dppA, Dipeptide ABC transporter, substrate-binding protein in Citrobacter rodentium

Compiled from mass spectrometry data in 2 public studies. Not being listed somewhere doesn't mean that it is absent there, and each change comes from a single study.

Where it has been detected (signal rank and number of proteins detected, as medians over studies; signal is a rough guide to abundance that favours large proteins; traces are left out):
colon epithelium (Mus musculus with Citrobacter rodentium); no. 4100 of 6300 (1 study)

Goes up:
EpCAM+ colonic epithelial cells sorted from distal colon of C57BL/6 mice | wild-type C. rodentium-attached cells (6 dpi) vs uninfected | 39× (n=3)
EpCAM+ colonic epithelial cells sorted from distal colon of C57BL/6 mice | CRM12 C. rodentium-attached cells (6 dpi) vs uninfected | 9.4× (n=3)
EpCAM+ colonic epithelial cells sorted from distal colon of C57BL/6 mice | C. rodentium-attached vs non-attached cells, wild-type infection at 6 dpi | 16× (n=3)
EpCAM+ colonic epithelial cells sorted from distal colon of C57BL/6 mice | C. rodentium-attached vs non-attached cells, CRM12 infection at 6 dpi | 4.2× (n=3)